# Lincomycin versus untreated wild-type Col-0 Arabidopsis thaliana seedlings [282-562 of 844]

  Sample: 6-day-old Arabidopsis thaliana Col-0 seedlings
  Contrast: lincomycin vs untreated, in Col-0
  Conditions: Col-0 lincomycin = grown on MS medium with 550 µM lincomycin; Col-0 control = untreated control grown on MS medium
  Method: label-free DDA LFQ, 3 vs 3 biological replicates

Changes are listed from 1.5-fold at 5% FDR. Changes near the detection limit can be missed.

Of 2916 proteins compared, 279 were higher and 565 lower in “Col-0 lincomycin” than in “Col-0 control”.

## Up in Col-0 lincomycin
Succinate dehydrogenase [ubiquinone] iron-sulfur subunit 1, mitochondrial (SDH2-1) [Q8LBZ7]: 2.2×, q=0.003; Jacalin-related lectin 11 (JAL11) [Q5XF82]: 2.2×, q=5e-05; Glycolipid transfer protein 1 (GLTP1) [O22797]: 2.2×, q=0.001; Thiosulfate sulfurtransferase 16, chloroplastic (STR16) [Q39129]: 2.2×, q=0.009; BGLU22 (AXX17_At1g60000) [A0A178W7G9]: 2.2×, q=0.009; Kunitz trypsin inhibitor 4 (KTI4) [Q8RXD5]: 2.2×, q=0.009; Inactive GDSL esterase/lipase-like protein 25 (MVP1) [Q7XA74]: 2.1×, q=0.001; At1g45200 (TLL1) [Q8L7S1]: 2.1×, q=0.0002; Jacalin-related lectin 22 (JAL22) [O80950]: 2.1×, q=0.0002; Tubulin beta-4 chain (TUBB4) [P24636]: 2.1×, q=0.006; Jacalin-related lectin 20 (JAL20) [O80998]: 2.1×, q=0.008; GRR1-like protein 1 (GRH1) [Q9ZR12]: 2.1×, q=0.02; AT0ZI1 protein (ATOZI1) [Q38842]: 2.1×, q=0.001; Germin-like protein subfamily 2 member 1 (GLP4) [P94014]: 2.1×, q=0.01; Indole glucosinolate O-methyltransferase 4 (IGMT4) [Q9LPU8]: 2.1×, q=0.02; Small ribosomal subunit protein uS11x (RPS14C) [P42036]: 2.1×, q=0.01; RNA polymerase II degradation factor-like protein (DUF1296) (At1g29350) [F4I1G1]: 2.1×, q=0.004; Small ribosomal subunit protein uS12y (RPS23B/RPS23A) [P49201]: 2.1×, q=0.01; Protein transport protein SEC13 homolog B (SEC13B) [O64740]: 2.1×, q=0.003; F3O9.2 protein (F3O9.2) [Q9SA21]: 2.1×, q=0.05; Protein AIG2 B (AIG2B) [Q9MBH2]: 2.1×, q=0.006; Cytochrome b-c1 complex subunit 6-1, mitochondrial (QCR6-1) [Q0WWE3]: 2.1×, q=0.03; DnaJ protein ERDJ3B (ERDJ3B) [Q9LZK5]: 2.1×, q=0.01; Translation initiation factor eIF2B subunit gamma (At5g19485) [Q1G3F7]: 2.1×, q=0.04; Probable protein phosphatase 2C 76 (At5g53140) [Q94AT1]: 2.1×, q=0.002; Small ribosomal subunit protein uS5y/uS5u/uS5v (RPS2B/RPS2A) [Q93VB8]: 2.1×, q=0.004; Nucleolar GTP-binding protein 1 (At1g50920) [Q9C6I8]: 2.1×, q=0.003; Oleosin 21.2 kDa (At5g40420) [Q39165]: 2×, q=0.01; NADH dehydrogenase [ubiquinone] 1 beta subcomplex subunit 9 (CIB22) [Q945M1]: 2×, q=0.02; TSA1-like protein (NAI2) [Q9LSB4]: 2×, q=0.009.
Succinate dehydrogenase [ubiquinone] flavoprotein subunit 1, mitochondrial (SDH1-1) [O82663]: 2×, q=0.007; F17H15.1/F17H15.1 (At2g25970) [O82762]: 2×, q=0.0004; EP1-like glycoprotein 1 (At1g78820) [Q9ZVA1]: 2×, q=0.002; Dehydrin ERD14 (ERD14) [P42763]: 2×, q=0.02; Dihydropyrimidine dehydrogenase (NADP(+)), chloroplastic (PYD1) [Q9LVI9]: 2×, q=0.0005; Pyruvate dehydrogenase E1 component subunit alpha-2, mitochondrial (IAR4) [Q8H1Y0]: 2×, q=0.001; Small ribosomal subunit protein uS10y (RPS20B) [Q9STY6]: 2×, q=0.02; GDP-mannose 4,6 dehydratase 2 (MUR1) [P93031]: 2×, q=0.02; Histone deacetylase HDT2 (HDT2) [Q56WH4]: 2×, q=0.02; MLP-like protein 328 (MLP328) [Q9ZVF3]: 2×, q=0.007; Long chain acyl-CoA synthetase 6, peroxisomal (LACS6) [Q8LPS1]: 2×, q=0.01; Peroxidase 12 (PER12) [Q96520]: 2×, q=0.004; Small ribosomal subunit protein eS19z (RPS19A) [Q9SGA6]: 1.9×, q=0.01; Glycerol-3-phosphate dehydrogenase SDP6, mitochondrial (SDP6) [Q9SS48]: 1.9×, q=0.02; Sucrose synthase (AXX17_At5g20770) [A0A178UL40]: 1.9×, q=0.003; Cysteine proteinase inhibitor 6 (CYS6) [Q8H0X6]: 1.9×, q=0.02; NADH dehydrogenase [ubiquinone] iron-sulfur protein 7, mitochondrial (At5g11770) [Q42577]: 1.9×, q=0.003; Thiohydroximate-O-sulfate sulfur/sulfate-lyase (nitrile-forming) NSP1 (NSP1) [Q9SDM9]: 1.9×, q=0.0002; AT5g26280/T19G15_130 (At5g26280) [Q93Z83]: 1.9×, q=0.0005; Large ribosomal subunit protein uL1y (RPL10AB) [P59230]: 1.9×, q=0.002; NADH dehydrogenase [ubiquinone] 1 beta subcomplex subunit 7 (At2g02050) [Q9SKC9]: 1.9×, q=0.02; 12-oxophytodienoate reductase 3 (OPR3) [Q9FUP0]: 1.9×, q=0.04; Cold shock protein 1 (CSP1) [O65639]: 1.9×, q=0.02; ATP sulfurylase 4, chloroplastic (APS4) [Q9S7D8]: 1.9×, q=0.02; Glutamine synthetase cytosolic isozyme 1-3 (GLN1-3) [Q9LVI8]: 1.9×, q=0.0003; Class V chitinase (ChiC) [O81862]: 1.9×, q=0.04; Superoxide dismutase [Cu-Zn] 2, chloroplastic (CSD2) [O78310]: 1.9×, q=0.007; AT5g60160/f15l12_20 (DAP1) [Q9LST0]: 1.9×, q=0.02; AT3g20370/MQC12_13 (At3g20370) [Q9LTQ5]: 1.9×, q=0.002; Large ribosomal subunit protein uL16z (RPL10A) [Q93VT9]: 1.9×, q=0.002.
Protein EARLY-RESPONSIVE TO DEHYDRATION 7, chloroplastic (ERD7) [O48832]: 1.9×, q=0.01; Histone deacetylase HDT3 (HDT3) [Q9LZR5]: 1.9×, q=0.01; 14-3-3-like protein GF14 nu (GRF7) [Q96300]: 1.9×, q=0.007; Cytochrome P450 71B5 (CYP71B5) [O65784]: 1.9×, q=0.02; Ras-related protein RABA1d (RABA1D) [Q9SN35]: 1.9×, q=0.03; NAD(P)-binding Rossmann-fold superfamily protein (FLDH) [Q9SZB3]: 1.9×, q=0.05; Alpha-galactosidase 1 (AGAL1) [Q9FT97]: 1.8×, q=0.006; NADH dehydrogenase [ubiquinone] iron-sulfur protein 8-A, mitochondrial (At1g79010) [Q42599]: 1.8×, q=0.002; Acid phosphatase-like protein (VSP3) [Q9M0F5]: 1.8×, q=0.01; Probable methyltransferase PMT14 (At4g18030) [Q94EJ6]: 1.8×, q=0.001; Pyruvate decarboxylase 1 (PDC1) [O82647]: 1.8×, q=0.008; Isopentenyl-diphosphate Delta-isomerase I, chloroplastic (IPP1) [Q38929]: 1.8×, q=0.01; Aspartic proteinase A1 (APA1) [O65390]: 1.8×, q=0.05; Probable cysteine protease RD21B (RD21B) [Q9FMH8]: 1.8×, q=0.01; Ferritin-3, chloroplastic (FER3) [Q9LYN2]: 1.8×, q=0.02; Beta-galactosidase 10 (BGAL10) [Q9FN08]: 1.8×, q=0.005; Beta-D-glucopyranosyl abscisate beta-glucosidase (BGLU18) [Q9SE50]: 1.8×, q=0.007; Aspartate aminotransferase, cytoplasmic isozyme 1 (ASP2) [P46645]: 1.8×, q=0.004; Large ribosomal subunit protein eL18y (RPL18B) [P42791]: 1.8×, q=0.01; Chalcone--flavanone isomerase 1 (CHI1) [P41088]: 1.8×, q=0.001; Soluble inorganic pyrophosphatase 5 (PPA5/PPA1) [O82597]: 1.8×, q=0.01; ER membrane protein complex subunit 2 (At3g04830) [Q93WC8]: 1.8×, q=0.05; Short-chain dehydrogenase/reductase SDRA (SDRA) [Q9S9W2]: 1.8×, q=0.02; 2S seed storage protein 2 (AT2S2) [P15458]: 1.8×, q=0.02; Clathrin light chain 1 (At2g20760) [Q9SKU1]: 1.8×, q=0.002; Protein HLB1 (HLB1) [Q9FHY8]: 1.8×, q=0.03; PYK10-binding protein 1 (PBP1) [O04314]: 1.8×, q=0.005; Stearoyl-[acyl-carrier-protein] 9-desaturase 5, chloroplastic (S-ACP-DES5) [Q9M879]: 1.8×, q=0.02; Amine oxidase [copper-containing] zeta, peroxisomal (CuAOzeta) [Q8L866]: 1.8×, q=0.01; Probable ATP synthase 24 kDa subunit, mitochondrial (At2g21870) [Q9SJ12]: 1.8×, q=0.01.
Protein BIIDXI (BDX) [Q8LAR0]: 1.8×, q=0.003; Beta-galactosidase 1 (BGAL1) [Q9SCW1]: 1.8×, q=0.01; Glycine-rich protein (At1g27090) [Q9LFX8]: 1.8×, q=0.01; ATP-dependent 6-phosphofructokinase 5, chloroplastic (PFK5) [Q8VYN6]: 1.8×, q=0.01; Probable xyloglucan endotransglucosylase/hydrolase protein 7 (XTH7) [Q8LER3]: 1.8×, q=0.009; Transketolase-2, chloroplastic (TKL-2) [F4IW47]: 1.8×, q=0.004; Cyclin-dependent kinase A-1 (CDKA-1) [P24100]: 1.8×, q=0.01; Beta-glucosidase 23 (BGLU23) [Q9SR37]: 1.8×, q=0.001; Jacalin-related lectin 35 (JAL35) [O04309]: 1.7×, q=0.005; Jacalin-related lectin 33 (JAL33) [O04311]: 1.7×, q=0.02; Probable methyltransferase PMT2 (At1g26850) [B9DFI7]: 1.7×, q=0.01; CBS domain-containing protein CBSX3, mitochondrial (CBSX3) [Q9LEV3]: 1.7×, q=0.003; Cullin-1 (CUL1) [Q94AH6]: 1.7×, q=0.02; Embryo-specific protein ATS3A (ATS3A) [Q681K2]: 1.7×, q=0.03; 3-isopropylmalate dehydratase small subunit 1 (SSU1) [Q9ZW85]: 1.7×, q=0.006; Adenylosuccinate lyase (At4g18440) [Q8RY94]: 1.7×, q=0.02; Phospholipase D alpha 1 (PLDALPHA1) [Q38882]: 1.7×, q=0.0004; Berberine bridge enzyme-like 24 (At5g44380) [Q9FKV0]: 1.7×, q=0.002; Actin-related protein 7 (ARP7) [Q8L4Y5]: 1.7×, q=0.04; Acetyl-CoA carboxylase 1 (ACC1) [Q38970]: 1.7×, q=0.001; Large ribosomal subunit protein eL30y (RPL30B) [Q8VZ19]: 1.7×, q=0.04; Proline-tRNA ligase (DUF1680) (At5g12950) [Q9LXU4]: 1.7×, q=0.01; Proteasome subunit alpha type-6-B (PAA2) [O81147]: 1.7×, q=0.02; Glutathione S-transferase DHAR1, mitochondrial (DHAR1) [Q9FWR4]: 1.7×, q=0.002; Palmitoyl-protein thioesterase 1 (F27H5_130) [Q9LY31]: 1.7×, q=0.04; PTI1-like tyrosine-protein kinase 1 (PTI11) [Q8H1G6]: 1.7×, q=0.02; Leucine-rich repeat extensin-like protein 4 (LRX4) [Q9LHF1]: 1.7×, q=0.04; AICARFT/IMPCHase bienzyme family protein (At2g35040) [Q8RWT5]: 1.7×, q=0.03; Nuclear transport factor 2B (NTF2B) [Q9C7F5]: 1.7×, q=0.006; Probable beta-D-xylosidase 7 (BXL7) [Q9SGZ5]: 1.7×, q=0.003.
Diphosphomevalonate decarboxylase MVD1, peroxisomal (MVD1) [O23722]: 1.7×, q=0.004; Acyl-CoA-binding domain-containing protein 6 (ACBP6) [P57752]: 1.7×, q=0.02; PLAT domain-containing protein 2 (PLAT2) [Q9SIE7]: 1.7×, q=0.003; Small ribosomal subunit protein eS25y (RPS25B) [Q9SIK2]: 1.7×, q=0.03; Gamma carbonic anhydrase 3, mitochondrial (GAMMACA3) [Q94AU7]: 1.7×, q=0.04; Large ribosomal subunit protein uL3y (ARP2) [P22738]: 1.7×, q=0.03; Cytochrome B5 isoform D (CYTB5-D) [Q9ZWT2]: 1.7×, q=0.006; Acid beta-fructofuranosidase 3, vacuolar (BFRUCT3) [Q43348]: 1.7×, q=0.005; Trifunctional UDP-glucose 4,6-dehydratase/UDP-4-keto-6-deoxy-D-glucose 3,5-epimerase/UDP-4-keto-L-rhamnose-reductase RHM1 (RHM1) [Q9SYM5]: 1.7×, q=0.002; Non-specific lipid-transfer protein 1 (LTP1) [Q42589]: 1.7×, q=0.03; Vesicle transport v-SNARE 11 (VTI11) [Q9SEL6]: 1.6×, q=0.03; Adenine nucleotide alpha hydrolases-like superfamily protein (At1g09740) [Q84TF6]: 1.6×, q=0.03; Subtilisin-like protease SBT1.7 (SBT1.7) [O65351]: 1.6×, q=0.004; Nitrilase 3 (NIT3) [P46010]: 1.6×, q=0.009; F9D12.8 protein (F9D12.8) [O81493]: 1.6×, q=0.007; Proteasome subunit beta type-5-A (PBE1) [O23717]: 1.6×, q=0.04; At2g31490 (At2g31490) [Q9SIQ8]: 1.6×, q=0.02; Acyl-CoA-binding domain-containing protein 4 (ACBP4) [Q9MA55]: 1.6×, q=0.03; 10 kDa chaperonin, mitochondrial (CPN10) [P34893]: 1.6×, q=0.01; GDSL esterase/lipase 22 (GLL22) [Q1H583]: 1.6×, q=0.004; Bifunctional purple acid phosphatase 26 (PAP26) [Q949Y3]: 1.6×, q=0.006.

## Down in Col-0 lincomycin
Peptidyl-prolyl cis-trans isomerase CYP38, chloroplastic (CYP38) [Q9SSA5]: 22×, q=0.0004; Thioredoxin F1, chloroplastic (At3g02730) [Q9XFH8]: 22×, q=1e-05; Protein THYLAKOID FORMATION 1, chloroplastic (THF1) [Q9SKT0]: 21×, q=6e-06; Malate dehydrogenase 2, peroxisomal (PMDH2) [Q9ZP05]: 21×, q=8e-07; Large ribosomal subunit protein bL19cy (At5g47190) [Q8RXX5]: 20×, q=0.0004; Protochlorophyllide reductase C, chloroplastic (PORC) [O48741]: 20×, q=6e-07; Large ribosomal subunit protein uL18c (RPL18) [Q9SX68]: 19×, q=0.001; CBBY-like protein (CBBY) [Q94K71]: 19×, q=8e-07; Thioredoxin M1, chloroplastic (At1g03680) [O48737]: 19×, q=4e-06.
Fe-S cluster assembly factor HCF101, chloroplastic (HCF101) [Q6STH5]: 19×, q=2e-05; Ribulose bisphosphate carboxylase/oxygenase activase, chloroplastic (RCA) [P10896]: 18×, q=2e-07; Phospholipase A1-IIdelta (At2g42690) [Q9SJI7]: 17×, q=4e-05; Sedoheptulose-1,7-bisphosphatase, chloroplastic (At3g55800) [P46283]: 16×, q=1e-07; Light-harvesting complex-like protein 3 isotype 2, chloroplastic (LIL3.2) [Q6NKS4]: 16×, q=1e-06; ACT domain-containing protein ACR11 (ACR11) [Q9FZ47]: 16×, q=3e-06; ATP-dependent zinc metalloprotease FTSH 2, chloroplastic (FTSH2) [O80860]: 16×, q=2e-07; ATP-dependent Clp protease proteolytic subunit-related protein 1, chloroplastic (CLPR1) [Q9XJ35]: 16×, q=2e-06; Rubredoxin family protein (ENH1) [Q9FFJ2]: 16×, q=2e-05.
Glyceraldehyde-3-phosphate dehydrogenase GAPB, chloroplastic (GAPB) [P25857]: 15×, q=2e-07; Glycerate dehydrogenase HPR, peroxisomal (HPR) [Q9C9W5]: 15×, q=6e-07; Protein IN CHLOROPLAST ATPASE BIOGENESIS, chloroplastic (PAB) [Q94JY0]: 15×, q=0.001; Acclimation of photosynthesis to environment (APE1) [Q2HIR7]: 15×, q=1e-05; FKBP-type peptidyl-prolyl cis-trans isomerase (At3g12345) [Q9LHH3]: 14×, q=0.02; Protein TIC 214 (TIC214) [P56785]: 14×, q=9e-05; Protein TIC 62, chloroplastic (TIC62) [Q8H0U5]: 14×, q=3e-05; Protein CURVATURE THYLAKOID 1B, chloroplastic (CURT1B) [Q8LCA1]: 14×, q=9e-05; Protein MET1, chloroplastic (MET1) [Q94BS2]: 14×, q=5e-05.
Ferredoxin--NADP reductase, leaf isozyme 1, chloroplastic (LFNR1) [Q9FKW6]: 14×, q=2e-07; T10F20.7 protein (T10F20.7) [Q9LMS8]: 13×, q=0.002; Germin-like protein subfamily 3 member 3 (GER3) [P94072]: 13×, q=0.0002; Glutamine synthetase, chloroplastic/mitochondrial (GLN2) [Q43127]: 12×, q=1e-07; Zeaxanthin epoxidase, chloroplastic (ZEP) [Q9FGC7]: 12×, q=4e-06; Probable plastid-lipid-associated protein 4, chloroplastic (PAP4) [Q9LU85]: 12×, q=6e-06; Uroporphyrinogen decarboxylase 1, chloroplastic (HEME1) [Q93ZB6]: 12×, q=3e-06; NADPH-dependent alkenal/one oxidoreductase, chloroplastic (AOR) [Q9ZUC1]: 12×, q=8e-06; Divinyl chlorophyllide a 8-vinyl-reductase, chloroplastic (DVR) [Q1H537]: 12×, q=3e-06.
Magnesium-chelatase subunit ChlH, chloroplastic (CHLH) [Q9FNB0]: 12×, q=1e-06; Glycolate oxidase 1 (GLO1) [Q9LRR9]: 12×, q=1e-06; Peptidyl-prolyl cis-trans isomerase CYP37, chloroplastic (CYP37) [P82869]: 12×, q=4e-05; Large ribosomal subunit protein uL11c (RPL11) [Q9MAP3]: 11×, q=0.0007; Thioredoxin M4, chloroplastic (At3g15360) [Q9SEU6]: 11×, q=3e-05; Thioredoxin-like protein CDSP32, chloroplastic (CDSP32) [Q9SGS4]: 11×, q=0.0003; Rubisco accumulation factor 1.1, chloroplastic (RAF1.1) [Q9LKR8]: 11×, q=3e-05; Phosphoglycerate kinase 2, chloroplastic (At1g56190) [P50318]: 11×, q=5e-05; Small ribosomal subunit protein uS10c (RPS10) [Q9LK61]: 11×, q=3e-06.
F9L1.8 protein (FNRL) [Q9XI55]: 11×, q=8e-05; ATP-dependent zinc metalloprotease FTSH 8, chloroplastic (FTSH8) [Q8W585]: 11×, q=4e-05; L-ascorbate peroxidase T, chloroplastic (APXT) [Q42593]: 11×, q=3e-05; Granule-bound starch synthase 1, chloroplastic/amyloplastic (GBSS1) [Q9MAQ0]: 11×, q=2e-05; Nitrate reductase [NADH] 2 (NIA2) [P11035]: 11×, q=2e-06; Protein CURVATURE THYLAKOID 1A, chloroplastic (CURT1A) [O04616]: 11×, q=6e-07; Protein LPA3 (LPA3) [Q8H0W0]: 10×, q=0.0001; Geranylgeranyl diphosphate reductase, chloroplastic (CHLP) [Q9CA67]: 10×, q=5e-07; NADPH-dependent thioredoxin reductase 3 (NTRC) [O22229]: 10×, q=9e-05.
Glycolate oxidase 2 (GLO2) [Q9LRS0]: 10×, q=2e-07; Signal recognition particle subunit SRP54, chloroplastic (FFC) [P37107]: 9.9×, q=4e-06; Dimethylallyl, adenosine tRNA methylthiotransferase (At1g62780) [Q8VY70]: 9.8×, q=0.001; Probable transmembrane GTPase FZO-like, chloroplastic (FZL) [Q1KPV0]: 9.5×, q=0.001; Cell division protein FtsY homolog, chloroplastic (CPFTSY) [O80842]: 9.5×, q=3e-05; Glucose-1-phosphate adenylyltransferase large subunit 1, chloroplastic (ADG2) [P55229]: 9.1×, q=8e-05; Chlorophyll synthase, chloroplastic (CHLG) [Q38833]: 9×, q=1e-05; Phosphoglycerate kinase 1, chloroplastic (PGK1) [Q9LD57]: 8.6×, q=6e-07; Translation factor GUF1 homolog, chloroplastic (At5g08650) [Q9FNM5]: 8.6×, q=0.0002.
Dicarboxylate transporter 1, chloroplastic (DIT1) [Q9LXV3]: 8.4×, q=9e-06; Fructose-bisphosphate aldolase 2, chloroplastic (FBA2) [Q944G9]: 8.3×, q=6e-07; Protein YCF54, chloroplastic (YCF54) [Q9LVM3]: 8.2×, q=0.0002; Large ribosomal subunit protein uL13c (RPL13) [Q9SYL9]: 8.1×, q=0.0009; Ribulose-5-phosphate-3-epimerase, chloroplastic (RPE) [Q9SAU2]: 8×, q=0.0003; Inner membrane protein ALBINO3, chloroplastic (ALB3) [Q8LBP4]: 7.7×, q=6e-05; Uncharacterized protein At2g34460, chloroplastic (At2g34460) [Q8H124]: 7.5×, q=5e-05; Probable plastid-lipid-associated protein 13, chloroplastic (PAP13) [Q8S9M1]: 7.4×, q=8e-05; Thioredoxin-like protein CITRX, chloroplastic (CITRX) [Q9M7X9]: 7.3×, q=0.002.
Ferredoxin-dependent glutamate synthase 1, chloroplastic/mitochondrial (GLU1) [Q9ZNZ7]: 7.3×, q=1e-06; Probable zinc metalloprotease EGY2, chloroplastic (EGY2) [Q9FFK3]: 7.2×, q=0.004; Glutamate--glyoxylate aminotransferase 1 (GGAT1) [Q9LR30]: 7.2×, q=3e-07; Magnesium-protoporphyrin IX monomethyl ester [oxidative] cyclase, chloroplastic (CRD1) [Q9M591]: 7.2×, q=3e-06; Acyl carrier protein 1, chloroplastic (ACP1) [P11829]: 7.1×, q=0.03; Rubisco accumulation factor 1.2, chloroplastic (RAF1.2) [Q9SR19]: 7.1×, q=7e-05; Serine hydroxymethyltransferase 1, mitochondrial (SHM1) [Q9SZJ5]: 7.1×, q=8e-07; Phosphoglucomutase, chloroplastic (PGMP) [Q9SCY0]: 7.1×, q=4e-06; Protein ACTIVITY OF BC1 COMPLEX KINASE 8, chloroplastic (ABC1K8) [Q93Y08]: 7×, q=0.008.
NAD(P)-linked oxidoreductase superfamily protein (At1g04420) [Q8VZ23]: 7×, q=0.0001; CBS domain-containing protein CBSX2, chloroplastic (CBSX2) [Q9C5D0]: 6.9×, q=0.001; Light-harvesting complex-like protein 3 isotype 1, chloroplastic (LIL3.1) [Q9SYX1]: 6.8×, q=0.0002; Probable ribose-5-phosphate isomerase 3, chloroplastic (RPI3) [Q9S726]: 6.6×, q=0.0006; Phospholipid hydroperoxide glutathione peroxidase 1, chloroplastic (GPX1) [P52032]: 6.6×, q=8e-06; Polyprotein of EF-Ts, chloroplastic (PETs) [Q9SZD6]: 6.5×, q=1e-05; 2-Cys peroxiredoxin BAS1-like, chloroplastic (At5g06290) [Q9C5R8]: 6.5×, q=0.0006; Acetyl-coenzyme A carboxylase carboxyl transferase subunit beta, chloroplastic (accD) [P56765]: 6.5×, q=2e-05; Large ribosomal subunit protein bL12cx (RPL12C/RPL12A) [P36212]: 6.3×, q=1e-05.
glucose-6-phosphate 1-epimerase (At5g66530) [Q9FJY6]: 6.2×, q=0.002; Protease Do-like 2, chloroplastic (DEGP2) [O82261]: 6.1×, q=0.0001; Sulfoquinovosyl transferase SQD2 (SQD2) [Q8S4F6]: 6×, q=0.001; Probable pterin-4-alpha-carbinolamine dehydratase, chloroplastic (ATP1) [Q9LU63]: 5.9×, q=0.0001; Thioredoxin F2, chloroplastic (At5g16400) [Q9XFH9]: 5.9×, q=0.0003; Alpha-amylase 3, chloroplastic (AMY3) [Q94A41]: 5.8×, q=3e-05; Nucleic acid-binding, OB-fold-like protein (SDP) [Q94AJ9]: 5.7×, q=0.005; Fructose-1,6-bisphosphatase, cytosolic (CYFBP) [Q9MA79]: 5.6×, q=0.0003; Pentatricopeptide repeat-containing protein At1g02150 (At1g02150) [Q8LPS6]: 5.4×, q=0.0002.
Allene oxide synthase, chloroplastic (CYP74A) [Q96242]: 5.4×, q=0.0003; 1-deoxy-D-xylulose 5-phosphate reductoisomerase, chloroplastic (DXR) [Q9XFS9]: 5.4×, q=3e-06; Uroporphyrinogen decarboxylase 2, chloroplastic (HEME2) [O22886]: 5.4×, q=7e-06; Fructose-bisphosphate aldolase 1, chloroplastic (FBA1) [Q9SJU4]: 5.3×, q=7e-05; Porphobilinogen deaminase, chloroplastic (HEMC) [Q43316]: 5.2×, q=1e-05; Protein CURVATURE THYLAKOID 1C, chloroplastic (CURT1C) [Q9M812]: 5.2×, q=0.0003; Pentatricopeptide repeat-containing protein At1g74850, chloroplastic (PTAC2) [Q9S7Q2]: 5.2×, q=0.006; Alcohol dehydrogenase-like 1 (At1g22430) [Q9SK86]: 5.1×, q=0.003; Transketolase-1, chloroplastic (TKL-1) [Q8RWV0]: 5.1×, q=3e-06.
Epimerase family protein SDR39U1 homolog, chloroplastic (GC1) [Q9SJU9]: 4.9×, q=0.0004; Small COPII coat GTPase SAR1B (SAR1B) [Q01474]: 4.9×, q=0.02; Magnesium-chelatase subunit ChlD, chloroplastic (CHLD) [Q9SJE1]: 4.8×, q=4e-06; Chloroplastic import inner membrane translocase subunit TIM22-2 (TIM22-2) [Q94EH2]: 4.8×, q=0.02; ABC transporter B family member 28 (ABCB28) [Q8LPQ6]: 4.8×, q=0.02; TolB protein-like protein (At4g01870) [Q9SYI5]: 4.7×, q=0.007; Peptide deformylase 1B, chloroplastic/mitochondrial (PDF1B) [Q9FUZ2]: 4.7×, q=0.002; Putative elongation factor P (EF-P); 66839-65711 (F17O14.21) [Q9C9Y5]: 4.7×, q=5e-06; Valine--tRNA ligase, chloroplastic/mitochondrial 2 (EMB2247) [F4KE63]: 4.6×, q=0.0001.
Large ribosomal subunit protein uL1c (RPL1) [Q9LY66]: 4.6×, q=2e-05; At4g12310 (CYP706A5) [Q9STI0]: 4.6×, q=0.007; Translation initiation factor IF3-2, chloroplastic (IF3-2) [O82234]: 4.6×, q=0.008; Glutathione S-transferase DHAR3, chloroplastic (DHAR3) [Q8LE52]: 4.6×, q=3e-05; Glyoxylate/succinic semialdehyde reductase 2, chloroplastic (GLYR2) [F4I907]: 4.5×, q=6e-05; Thioredoxin superfamily protein (At1g21350) [A8MQY2]: 4.5×, q=0.003; Adenylate kinase 5, chloroplastic (At5g35170) [Q8VYL1]: 4.4×, q=0.004; Selenium-binding protein 2 (SBP2) [Q93WN0]: 4.3×, q=0.0001; Trigger factor-like protein TIG, Chloroplastic (TIG) [Q8S9L5]: 4.3×, q=2e-05.
Protein FLUORESCENT IN BLUE LIGHT, chloroplastic (FLU) [Q940U6]: 4.3×, q=0.0005; Nuclear protein (At1g16080) [Q9S9M7]: 4.3×, q=0.0002; Calcium-transporting ATPase 4, plasma membrane-type (ACA4) [O22218]: 4.3×, q=0.01; Putative chloroplast RNA binding protein (At2g35410) [O82299]: 4.3×, q=0.004; Glutamyl-tRNA(Gln) amidotransferase subunit A, chloroplastic/mitochondrial (GATA) [Q9LI77]: 4.2×, q=0.0001; Rubisco methyltransferase family protein (SAFE1) [Q8VZB5]: 4.2×, q=0.0004; ATP-dependent Clp protease proteolytic subunit-related protein 3, chloroplastic (CLPR3) [Q8L770]: 4.2×, q=5e-05; Glycine--tRNA ligase, chloroplastic/mitochondrial 2 (EDD1) [Q8L785]: 4.1×, q=0.003; Aminomethyltransferase, mitochondrial (GDCST) [O65396]: 4.1×, q=2e-05.
Proline--tRNA ligase, chloroplastic/mitochondrial (OVA6) [Q9FYR6]: 4.1×, q=0.001; NADPH-dependent aldo-keto reductase, chloroplastic (AKR4C9) [Q0PGJ6]: 4.1×, q=0.02; Glutamyl-tRNA(Gln) amidotransferase subunit B, chloroplastic/mitochondrial (GATB) [Q9FV81]: 4.1×, q=0.04; 10 kDa chaperonin 2, chloroplastic (CPN10-2) [O80504]: 4.1×, q=0.001; Signal recognition particle 43 kDa protein, chloroplastic (CAO) [O22265]: 4.1×, q=0.002.